# Caenorhabditis elegans V-SNARE coiled-coil homology domain-containing protein (snb-2)

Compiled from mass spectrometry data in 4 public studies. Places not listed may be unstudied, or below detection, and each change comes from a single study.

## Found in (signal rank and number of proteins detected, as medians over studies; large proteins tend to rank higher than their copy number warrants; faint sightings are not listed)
  intestine | #1400 of 2100 (1 study)
  whole organism | #2900 of 4900 (2 studies, 2500 to 3300)

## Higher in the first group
  day 15 vs day 1 of adulthood, wild type [whole adult C. elegans worms]: 1.8× (n=4)

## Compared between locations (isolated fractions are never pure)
  gonad vs intestine, single-worm tissue [Caenorhabditis elegans]: quantified only in intestine, 1 worm (n=6)
  gonad vs intestine, tissue pooled from five worms [Caenorhabditis elegans]: quantified only in intestine, 5 worms (n=4)